== Dnaaf3 Dynein axonemal assembly factor 3, Mus musculus [Q3UYV8] ==

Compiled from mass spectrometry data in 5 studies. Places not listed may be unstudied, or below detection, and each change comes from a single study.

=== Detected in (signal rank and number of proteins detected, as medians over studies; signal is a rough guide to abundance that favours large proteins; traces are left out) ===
round spermatids: rank 2200 of 6100 (2 studies, 1600 to 2700)
brain endothelial cells: rank 4100 of 7200 (1 study)
cortical astrocytes: rank 4300 of 6500 (1 study)

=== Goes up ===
early diplotene vs late pachytene spermatocytes — sorted male germ cells from mouse testis — 2.5× (n=3)

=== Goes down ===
Mov10l1 conditional knockout vs littermate control — testes of adult mice — 2× (n=5)